Homo sapiens VAC14 Protein VAC14 homolog (entries 1 to 247 of 741)

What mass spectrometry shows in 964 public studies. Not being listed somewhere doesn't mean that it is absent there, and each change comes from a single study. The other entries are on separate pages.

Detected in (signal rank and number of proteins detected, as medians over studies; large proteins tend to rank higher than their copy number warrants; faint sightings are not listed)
- lung microvascular endothelial cells | no. 55 of 4600 (1 study)
- A375R cells | no. 300 of 5600 (1 study)
- pelvis bone marrow | no. 320 of 5500 (1 study)
- prostate cancer organoids | no. 410 of 7100 (1 study)
- vertebra bone marrow | no. 380 of 5400 (1 study)
- iPSC-derived retinal pigment epithelium | no. 460 of 7600 (1 study)
- skull bone marrow | no. 360 of 4300 (1 study)
- skin-derived mast cells | no. 460 of 4100 (1 study)
- iPSC-derived neuronal cells | no. 650 of 7600 (1 study)
- blood | no. 440 of 3400 (1 study)
- retinal pigment epithelium | no. 650 of 7100 (1 study)
- iPSC-derived midbrain progenitor cells | no. 650 of 6700 (1 study)
- skin mast cells | no. 510 of 2900 (1 study)
- adipose tissue mast cells | no. 530 of 3000 (1 study)
- patient-derived tumoroids | no. 800 of 6600 (1 study)
- microglia | no. 900 of 7200 (1 study)
- pelvis | no. 790 of 5400 (1 study)
- cervical squamous cell carcinoma cells | no. 860 of 6300 (1 study)
- K029A cells | no. 910 of 6600 (1 study)
- iris | no. 610 of 2800 (1 study)
- iPSC-derived neural cells | no. 1100 of 8300 (1 study)
- exocrine pancreas parenchyma | no. 970 of 5900 (1 study)
- cortical organoids | no. 910 of 4900 (4 studies, 790 to 1200)
- vertebra | no. 1000 of 5700 (1 study)
- fibroblasts (Homo sapiens with human cytomegalovirus) | no. 1100 of 6600 (1 study)
- OCI-Ly1 cells | no. 1300 of 7900 (1 study)
- intervertebral disc (Homo sapiens with Mycobacterium tuberculosis) | no. 530 of 1400 (1 study)
- HFFF2 cells (Homo sapiens with Human betaherpesvirus 5) | no. 1200 of 6800 (1 study)
- A549 cells (Homo sapiens with Simian adenovirus Y25 with Severe acute respiratory syndrome coronavirus 2) | no. 1200 of 6400 (1 study)
- macrophages | no. 880 of 3600 (2 studies, 860 to 890)
- iPSC-derived macrophages | no. 980 of 4500 (4 studies, 900 to 1200)
- pancreatic stroma | no. 1100 of 5300 (1 study)
- intervertebral disc | no. 560 of 1400 (1 study)
- HEK293T cells (Homo sapiens with Severe acute respiratory syndrome coronavirus 2) | no. 1100 of 5200 (1 study)
- kidney cortex | no. 1200 of 6200 (1 study)
- iPSC-derived microglia | no. 1000 of 4800 (4 studies, 660 to 1900)
- U-87 MG cells | no. 1100 of 5200 (4 studies, 980 to 3100)
- THP-1 macrophages (Homo sapiens with Vaccinia virus) | no. 1300 of 7200 (1 study)
- SW620 cells | no. 1300 of 6500 (5 studies, 1100 to 2200)
- organotypic epidermis | no. 1300 of 6700 (1 study)
- NCI-H660 cells | no. 1600 of 9500 (1 study)
- bone marrow mesenchymal progenitor cells | no. 980 of 3500 (1 study)
- LS180 cells | no. 1700 of 11000 (1 study)
- monocyte-derived macrophages | no. 1100 of 4300 (9 studies, middle half 840 to 1200)
- H1944 cells | no. 890 of 2700 (1 study)
- HFFF2 cells | no. 1400 of 6700 (1 study)
- MRC-5 cells (Homo sapiens with Simian adenovirus Y25 with Severe acute respiratory syndrome coronavirus 2) | no. 1400 of 5900 (1 study)
- ovarian clear cell carcinoma cells | no. 1400 of 6100 (1 study)
- pancreatic stellate cells | no. 1200 of 4200 (1 study)
- HFFF-TERT fibroblasts (Homo sapiens with Human betaherpesvirus 5) | no. 1500 of 7000 (2 studies, 1200 to 1700)
- colorectal cancer organoids | no. 1400 of 6200 (3 studies, 1200 to 3100)
- 1BR3-hTERT cells | no. 1600 of 7400 (1 study)
- NALM-6 cells | no. 1700 of 8100 (1 study)
- mature monocyte-derived dendritic cells | no. 1100 of 3800 (1 study)
- T24 cells | no. 1400 of 5700 (3 studies, 1200 to 2400)
- HFFF-TERT fibroblasts (Homo sapiens with human cytomegalovirus) | no. 1400 of 5800 (1 study)
- prefrontal cortex | no. 1700 of 8500 (1 study)
- pancreatic neuroendocrine neoplasm | no. 1600 of 7000 (1 study)
- pancreatic tumor | no. 1700 of 8200 (2 studies, 1600 to 1800)
- craniopharyngioma | no. 1100 of 3600 (1 study)
- EBC-1 cells | no. 1600 of 7100 (1 study)
- monocyte-derived mature dendritic cells (Homo sapiens with Human alphaherpesvirus 1) | no. 1200 of 3900 (1 study)
- circulating osteoprogenitor cells | no. 1000 of 2900 (1 study)
- skull | no. 1300 of 4200 (2 studies, 1100 to 1400)
- stem cell-derived cardiomyocyte aggregates | no. 1200 of 4000 (1 study)
- endometrium | no. 1200 of 4000 (1 study)
- KM12SM cells | no. 1600 of 6700 (1 study)
- ARPE-19 cells | no. 1800 of 8300 (1 study)
- premotor cortex | no. 1200 of 3700 (1 study)
- TT cells | no. 1800 of 8100 (1 study)
- UPMD2 cells | no. 1100 of 3200 (1 study)
- tumor | no. 1600 of 6200 (1 study)
- iPSC-derived dopaminergic neurons | no. 1900 of 8800 (1 study)
- LM2 cells | no. 1700 of 7400 (1 study)
- red blood cells | no. 580 of 840 (1 study)
- iPSC-derived cardioids | no. 1400 of 4600 (1 study)
- NT2-D1 cells | no. 1400 of 4800 (1 study)
- kidney tubulointerstitium | no. 1700 of 6800 (1 study)
- MRC-5 cells | no. 1400 of 4700 (2 studies)
- TIG-3 cells | no. 1700 of 6700 (1 study)
- CD34+ hematopoietic stem/progenitor cells | no. 1700 of 7000 (1 study)
- kidney tubular epithelial cells | no. 2000 of 9200 (1 study)
- placenta barrier model | no. 1700 of 7000 (1 study)
- MCF7 and T47D cells | no. 1800 of 7400 (1 study)
- OECM-1 cells | no. 1700 of 6700 (1 study)
- monocyte-derived mature dendritic cells | no. 1300 of 3900 (1 study)
- JeKo-1 cells | no. 1500 of 5500 (1 study)
- hTERT RPE-1 cells | no. 1800 of 7800 (2 studies, 1400 to 2300)
- BT40 cells | no. 1400 of 4600 (1 study)
- iPSC-derived astrocytes (Homo sapiens with JC polyomavirus) | no. 1800 of 7600 (1 study)
- JJN-3 cells | no. 1900 of 8400 (1 study)
- lentoid bodies | no. 1900 of 8700 (1 study)
- Tig120 fibroblasts | no. 1200 of 3500 (1 study)
- mature monocyte-derived dendritic cells (Homo sapiens with human herpesvirus 2) | no. 1300 of 3800 (1 study)
- Ewing sarcoma xenograft tumors (Homo sapiens with Mus musculus) | no. 1600 of 5600 (1 study)
- bone marrow plasma cells | no. 1600 of 5900 (1 study)
- medulloblastoma | no. 1900 of 7700 (2 studies, 1600 to 2200)
- Ewing sarcoma cells | no. 1800 of 7300 (1 study)
- myospheres | no. 1100 of 2500 (1 study)
- white matter | no. 1600 of 5200 (2 studies)
- endothelial cells | no. 1400 of 4300 (1 study)
- cultured cancer cells | no. 2000 of 8300 (1 study)
- mature monocyte-derived dendritic cells (Homo sapiens with human herpesvirus 1) | no. 1300 of 3800 (1 study)
- iPSC-derived cortical neurons | no. 1600 of 5500 (2 studies, 900 to 2300)
- bronchoalveolar lavage fluid | no. 1500 of 4600 (1 study)
- kidney tubules | no. 1600 of 5000 (1 study)
- SiHa cells (Homo sapiens with Human papillomavirus type 16) | no. 1400 of 3900 (1 study)
- cerebral organoids | no. 1700 of 6100 (7 studies, 1300 to 3200)
- A549-hACE2 cells | no. 1800 of 6700 (1 study)
- carotid atherosclerotic plaque | no. 1500 of 4400 (1 study)
- WaGa cells (Homo sapiens with Merkel cell polyomavirus) | no. 1400 of 4200 (1 study)
- MNT-1 cells | no. 1700 of 5800 (2 studies, 960 to 2500)
- monocyte-derived mature dendritic cells (Homo sapiens with Human alphaherpesvirus 2) | no. 1400 of 3900 (1 study)
- AsPC-1 cells | no. 1800 of 6700 (1 study)
- pluripotent stem cell-derived neurons | no. 1400 of 4100 (1 study)
- differentiated neural progenitor cells | no. 1700 of 5900 (1 study)
- WM239A cells | no. 1900 of 7200 (1 study)
- DKFZ-BT40 cells | no. 1700 of 5600 (1 study)
- adrenal medulla | no. 1100 of 2400 (1 study)
- MKL-1 cells (Homo sapiens with Merkel cell polyomavirus) | no. 1400 of 3900 (1 study)
- iPSC-derived midbrain dopaminergic neurons | no. 1900 of 6800 (2 studies, 730 to 3000)
- midbrain organoids | no. 1500 of 4400 (2 studies, 1100 to 2000)
- LX-2 cells | no. 2000 of 7300 (2 studies, 1900 to 2000)
- dermal fibroblasts | no. 1700 of 5700 (6 studies, 1600 to 3000)
- THP-1 macrophages | no. 1600 of 4800 (8 studies, middle half 1400 to 1700)
- HL-60 cells | no. 1700 of 5700 (3 studies, 1300 to 2600)
- bone marrow mesenchymal stromal cells | no. 1800 of 5800 (1 study)
- iPSC-derived cardiac cells | no. 1900 of 6800 (1 study)
- Huh7 cells (Homo sapiens with SARS coronavirus) | no. 1900 of 6500 (1 study)
- RKO cells | no. 1800 of 5900 (7 studies, 1400 to 2300)
- A549-hACE2 cells (Homo sapiens with Severe acute respiratory syndrome coronavirus 2) | no. 1900 of 6700 (1 study)
- OVCAR-8 cells | no. 1900 of 6300 (2 studies, 1100 to 2700)
- monocytes (Homo sapiens with Zika virus) | no. 1200 of 2800 (1 study)
- LS1034 cells | no. 2100 of 7900 (1 study)
- skeletal muscle myotubes | no. 1400 of 3400 (2 studies, 620 to 2100)
- hippocampal graft (Homo sapiens with Mus musculus) | no. 2100 of 7600 (1 study)
- limbal epithelial stem cells | no. 1500 of 4100 (1 study)
- low-grade serous ovarian cancer cells | no. 1400 of 3400 (1 study)
- induced neurons | no. 1800 of 5900 (5 studies, 1200 to 4000)
- MM.1S cells | no. 1800 of 5600 (8 studies, middle half 1600 to 2300)
- liver sinusoidal endothelial cells | no. 2000 of 6800 (1 study)
- induced hepatocytes | no. 1800 of 5900 (1 study)
- SK-MEL-28 cells | no. 2500 of 11000 (1 study)
- endothelial colony forming cells | no. 2200 of 8300 (1 study)
- Ishikawa cells | no. 2000 of 6800 (1 study)
- brain | no. 1700 of 5100 (3 studies, 1400 to 3400)
- sonicate fluid | no. 1300 of 2700 (1 study)
- cardiac endothelial cells | no. 2200 of 8400 (1 study)
- LGG275 astrocytoma cells | no. 1800 of 5300 (1 study)
- intestinal epithelial cell monolayers | no. 1800 of 5500 (1 study)
- testis | no. 1800 of 5700 (1 study)
- blood outgrowth endothelial cells | no. 2200 of 8300 (1 study)
- stem cell-derived cerebral organoids | no. 1800 of 5600 (1 study)
- KM12C cells | no. 2000 of 6800 (1 study)
- NBL-S cells | no. 1500 of 3900 (1 study)
- iPSC-derived myoblasts | no. 1800 of 5700 (1 study)
- iPSC-derived neurons | no. 2000 of 6800 (6 studies, 1400 to 2400)
- blood platelets | no. 1500 of 3700 (2 studies, 1300 to 1700)
- A673 cells | no. 1900 of 5900 (2 studies, 1800 to 1900)
- ovarian tumor | no. 2100 of 7300 (3 studies, 1300 to 2600)
- memory T cells | no. 1800 of 5500 (1 study)
- synovial fibroblasts | no. 1900 of 6000 (1 study)
- medulloblastoma tumor | no. 2200 of 8300 (1 study)
- NB1 cells | no. 2200 of 8300 (2 studies, 2200 to 2300)
- A549 cells (Homo sapiens with Influenza A virus) | no. 2300 of 8600 (3 studies, 1900 to 2800)
- HUVEC | no. 2000 of 6500 (5 studies, 1100 to 2500)
- SK-MEL-239 cells | no. 1700 of 4700 (1 study)
- SU.86.86 cells | no. 2200 of 7900 (1 study)
- cultured breast cell line | no. 2100 of 6900 (1 study)
- liver metastasis | no. 2100 of 7000 (1 study)
- paraganglioma | no. 1500 of 3500 (1 study)
- pancreas | no. 1800 of 5400 (4 studies, 1500 to 2300)
- RC-K8 cells | no. 2200 of 7800 (1 study)
- mature scar | no. 940 of 1400 (1 study)
- MDA-MB-231-LM2 cells | no. 1900 of 5600 (1 study)
- QH cells | no. 1500 of 3500 (1 study)
- NCI-H1975 cells | no. 1900 of 5500 (2 studies, 1500 to 2300)
- mesenchymal stem cells | no. 1800 of 4800 (4 studies, 1400 to 2100)
- temporal cortex | no. 1800 of 4800 (2 studies, 1500 to 2000)
- bone marrow stromal stem cells | no. 1500 of 3700 (1 study)
- SH-SY5Y cells | no. 2200 of 7500 (12 studies, middle half 2000 to 2700)
- BT-20 cells | no. 2000 of 6000 (2 studies, 1400 to 2600)
- SK-HEP-1 cells | no. 1500 of 3600 (1 study)
- lung endothelial cells | no. 2400 of 8500 (1 study)
- kidney endothelial cells | no. 2400 of 8500 (1 study)
- Caco-2 cells | no. 2000 of 6000 (4 studies, 1300 to 2700)
- melanoma | no. 2200 of 7300 (3 studies, 1200 to 2900)
- H1975 cells | no. 1400 of 3000 (1 study)
- pleura | no. 1900 of 5500 (1 study)
- HPAC cells | no. 2000 of 6100 (1 study)
- skin tumor | no. 2100 of 6500 (1 study)
- peripheral blood mononuclear cells | no. 2000 of 6100 (4 studies, 1700 to 2800)
- iPS cells | no. 1600 of 3800 (4 studies, 1100 to 3400)
- DAOY cells | no. 2200 of 7000 (1 study)
- brain endothelial cells | no. 2400 of 8500 (1 study)
- fibroblasts (Homo sapiens with Murine respirovirus) | no. 2200 of 7300 (1 study)
- cerebral cortex | no. 1900 of 5500 (4 studies, 1600 to 2000)
- monocytes | no. 1500 of 3400 (2 studies, 1200 to 1900)
- liver endothelial cells | no. 2400 of 8400 (1 study)
- 1321N1 cells | no. 2700 of 11000 (1 study)
- SK-MEL-2 cells | no. 2100 of 6600 (1 study)
- infected red blood cells (Plasmodium falciparum with Homo sapiens) | no. 1100 of 1900 (1 study)
- HaCaT cells | no. 2200 of 7100 (4 studies, 2000 to 2600)
- THP-1 cells (Homo sapiens with Mycobacterium marinum) | no. 1500 of 3100 (1 study)
- Merkel cell carcinoma xenograft tumor (Homo sapiens with Mus musculus) | no. 2700 of 11000 (1 study)
- RCC4 cells | no. 2100 of 6300 (1 study)
- lymphoma cell lines | no. 2500 of 9100 (1 study)
- SK-N-SH cells (Homo sapiens with Japanese encephalitis virus) | no. 1500 of 3200 (1 study)
- lung tumor | no. 1800 of 4700 (5 studies, 940 to 2800)
- PeTa cells | no. 1600 of 3700 (1 study)
- Caco-2 cells (Homo sapiens with Severe acute respiratory syndrome coronavirus 2) | no. 2100 of 6300 (2 studies, 1600 to 2600)
- aortic endothelial cells | no. 2100 of 6100 (2 studies, 1700 to 2500)
- dermal microvascular endothelial cells | no. 2200 of 6700 (2 studies, 1500 to 2900)
- iPSC-derived endothelial cells | no. 2200 of 6700 (1 study)
- naive T cells | no. 2000 of 5400 (1 study)
- SK-BR-3 cells | no. 1800 of 4400 (2 studies, 1600 to 1900)
- synovial membrane | no. 2200 of 7000 (1 study)
- SNU-423 cells | no. 2200 of 6600 (1 study)
- SK-MEL-147 cells | no. 2400 of 8000 (1 study)
- GSC456 glioblastoma stem cells | no. 2200 of 7000 (1 study)
- SK-N-SH cells | no. 1600 of 3300 (1 study)
- HaCaT cells (Homo sapiens with Human alphaherpesvirus 1) | no. 2000 of 5800 (1 study)
- HFFF-TERT fibroblasts | no. 2200 of 6900 (2 studies, 2000 to 2500)
- HFFF-TERT fibroblasts (Homo sapiens with Vaccinia virus) | no. 2300 of 6900 (2 studies, 2000 to 2500)
- hepatocyte-like cells | no. 1600 of 3300 (1 study)
- BT-549 cells | no. 2300 of 7000 (3 studies, 2000 to 4900)
- Calu-3 cells (Homo sapiens with Severe acute respiratory syndrome coronavirus 2) | no. 2300 of 7400 (4 studies, 1600 to 3300)
- brain organoids (Homo sapiens with Oropouche virus) | no. 2000 of 5200 (1 study)
- U1 cells (Homo sapiens with Human immunodeficiency virus 1) | no. 2200 of 6400 (1 study)
- NLF cells | no. 1600 of 3600 (1 study)
- fibroblastic foci | no. 1400 of 2700 (1 study)
- 3D bone model | no. 1600 of 3300 (1 study)
- Huh7 cells (Homo sapiens with MERS coronavirus) | no. 2300 of 6900 (1 study)
- T-ALL cells | no. 2400 of 7500 (1 study)
- A-498 cells | no. 2000 of 5300 (2 studies)
- breast tumor | no. 1900 of 4600 (5 studies, 1600 to 2900)
- articular chondrocytes | no. 2400 of 7200 (1 study)
- NCI-H929 cells | no. 2600 of 8500 (1 study)
- MIA PaCa-2 cells | no. 2200 of 6100 (8 studies, middle half 1800 to 2600)
- osteoblasts | no. 2400 of 7100 (1 study)
- colon goblet cells | no. 2300 of 6800 (1 study)
- induced pluripotent stem cells | no. 2400 of 7500 (16 studies, middle half 2000 to 2900)
- skin fibroblasts | no. 1800 of 4300 (6 studies, 1400 to 3700)
- HCA2 fibroblasts | no. 1200 of 2000 (1 study)
- exocrine pancreas | no. 2100 of 5800 (2 studies, 2100 to 2200)
- anterior lens capsule | no. 2100 of 5500 (1 study)
- SK-N-SH cells (Homo sapiens with West Nile virus) | no. 1600 of 3200 (1 study)